## Ncdn – Neurochondrin in Rattus norvegicus

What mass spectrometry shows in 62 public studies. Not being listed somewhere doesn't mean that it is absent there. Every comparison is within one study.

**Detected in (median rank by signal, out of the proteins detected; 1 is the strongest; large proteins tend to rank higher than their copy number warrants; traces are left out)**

• lateral septum: no. 120 of 3800 (1 study)
• brain: no. 130 of 3200 (9 studies, middle half 110 to 270)
• medial amygdala: no. 160 of 4500 (1 study)
• hippocampus: no. 150 of 4000 (11 studies, middle half 130 to 190)
• nucleus accumbens: no. 240 of 5900 (2 studies, 230 to 240)
• neocortex: no. 200 of 3300 (1 study)
• frontal cortex: no. 340 of 5800 (2 studies, 200 to 480)
• cerebral cortex: no. 340 of 3900 (1 study)
• cortical neurons: no. 340 of 3300 (2 studies, 280 to 400)
• cerebellar white matter: no. 440 of 4900 (1 study)
• spinal cord: no. 470 of 5500 (4 studies, 350 to 770)
• spinal dorsal horn: no. 300 of 1700 (1 study)
• cerebellum molecular layer: no. 550 of 5100 (1 study)
• medial prefrontal cortex: no. 640 of 4500 (1 study)
• trigeminal ganglion: no. 770 of 4800 (1 study)
• visual cortex: no. 590 of 1900 (1 study)
• neurointermediate lobe of pituitary: no. 2000 of 7400 (2 studies, 1900 to 2000)
• INS-1E cells: no. 2700 of 10000 (1 study)
• INS-1 832/13 cells: no. 1600 of 3200 (1 study)
• cochlea: no. 1300 of 2000 (1 study)
• astrocytes: no. 1800 of 3700 (1 study)
• PC12 cells: no. 1700 of 2900 (2 studies, 1100 to 2300)
• oligodendrocyte precursor cells: no. 1900 of 3400 (1 study)
• INS-1 cells: no. 2700 of 5000 (1 study)
• heart primordium: no. 3300 of 7200 (1 study)
• NR8383 cells: no. 3300 of 6000 (1 study)
• primitive heart tube: no. 3600 of 7100 (1 study)
• cultured neuronal cells: no. 3600 of 6300 (1 study)
• heart: no. 3500 of 5700 (2 studies, 3100 to 3900)
• left atrium: no. 3700 of 5600 (1 study)
• bone marrow mesenchymal stromal cells: no. 4900 of 7300 (1 study)

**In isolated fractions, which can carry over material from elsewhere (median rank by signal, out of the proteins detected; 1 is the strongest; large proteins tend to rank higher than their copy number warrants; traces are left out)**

• hippocampus, synaptosomes: no. 130 of 2100 (1 study)
• cultured neurons, membranes: no. 160 of 2300 (1 study)
• prefrontal cortex, non-synaptic mitochondria: no. 140 of 960 (1 study)
• prefrontal cortex, cytosol: no. 160 of 1200 (2 studies)
• frontal cortex, synaptosomes: no. 380 of 6700 (1 study)
• striatum, membranes: no. 250 of 2400 (1 study)
• prefrontal cortex, synaptosomes: no. 250 of 1800 (1 study)
• prefrontal cortex, synaptosol: no. 190 of 850 (1 study)
• cultured neuronal cells, culture medium: no. 370 of 2900 (1 study)
• hippocampus, synaptoneurosomes: no. 610 of 3800 (1 study)
• INS-1E cells, cytoplasm: no. 1300 of 6800 (1 study)

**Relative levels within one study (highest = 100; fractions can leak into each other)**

• brain 100, lung 1, testis 1, kidney 1
• fractions of INS-1E cells: cytoplasm 100, whole 33, nucleus 6, membranes 3

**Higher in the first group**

• Tbx18 transduction vs GFP transduction — neonatal rat ventricular myocytes in culture — 1.5× (n=5)

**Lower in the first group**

• NHE6 knockout vs wild type — hippocampus of 8.5-month-old male rats — 1.4× (n=7)
• bronchopulmonary dysplasia model with vehicle vs sham — lungs of neonatal rats — quantified only in Sham (n=6)

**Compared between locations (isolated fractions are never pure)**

• brain vs liver — Rattus norvegicus — quantified only in brain (n=3)
• cytoplasm vs total lysate — Rattus norvegicus INS-1E cells — 2.3× higher (n=3)
• membrane fraction vs total lysate — Rattus norvegicus INS-1E cells — 14× lower (n=3)
• nucleus vs total lysate — Rattus norvegicus INS-1E cells — 5.6× lower (n=3)
• left atrium vs left ventricle — heart tissue of rats — 3.1× higher (n=3)